# RHIP1, RGS1-HXK1-interacting protein 1 in Arabidopsis thaliana [Q84K90]

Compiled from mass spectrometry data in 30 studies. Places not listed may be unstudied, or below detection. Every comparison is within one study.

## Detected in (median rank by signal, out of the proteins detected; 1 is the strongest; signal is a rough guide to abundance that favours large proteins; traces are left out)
• root | no. 2000 of 7100 (4 studies, 1300 to 3600)
• seed | no. 2200 of 7800 (1 study)
• cell suspension culture | no. 1900 of 4800 (1 study)
• leaf | no. 1900 of 4300 (1 study)
• seedling | no. 2100 of 4800 (10 studies, middle half 1400 to 2600)
• shoot | no. 2500 of 6000 (3 studies, 2200 to 2500)
• cultured cells | no. 2500 of 5100 (2 studies, 2200 to 2900)
• whole plant | no. 2500 of 4600 (5 studies, 1400 to 3000)
• mature pollen | no. 2400 of 3700 (1 study)
• rosette | no. 2800 of 4600 (2 studies, 2200 to 3300)

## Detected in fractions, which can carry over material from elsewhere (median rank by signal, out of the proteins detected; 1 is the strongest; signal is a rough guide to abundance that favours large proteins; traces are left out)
• root, plasma membrane | no. 920 of 4800 (1 study)

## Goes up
• whole Arabidopsis thaliana plants | var1-1 mutant vs wild type, under cold stress at 12 °C | 2.6-fold (n=3)
• Arabidopsis thaliana plants | nitrogen starvation vs control with nitrogen, in atg5 knockout | 4.3-fold (n=4)
• Arabidopsis thaliana plants | nitrogen starvation vs control with nitrogen, in atg7 knockout | 1.6-fold (n=4)

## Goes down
• whole seedlings of Arabidopsis thaliana Col-0 grown 3 days in the dark | 72 h white light vs 0 h (etiolated) | 2.2-fold (n=3)
• whole seedlings of Arabidopsis thaliana Col-0 grown 3 days in the dark | 96 h white light vs 0 h (etiolated) | 2.2-fold (n=3)
• seedlings of Arabidopsis thaliana Col-0 | 150 mM NaCl for 2 days vs untreated, in Col-0 | 1.7-fold (n=3)

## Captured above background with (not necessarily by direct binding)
• streptavidin pull-downs of mitochondria from Arabidopsis thaliana root cell cultures | MTF BirA mitochondrial pull-down vs wild-type control pull-down | 2.2-fold (n=3)
• streptavidin pull-downs from 7-day-old Arabidopsis thaliana seedlings expressing TurboID-Venus-ROP6 vs streptavidin pull-downs from 7-day-old Arabidopsis thaliana seedlings expressing TurboID-YFP | TurboID-ROP6 pull-down vs TurboID-YFP alone, both IAA-treated | 3.4-fold (n=3)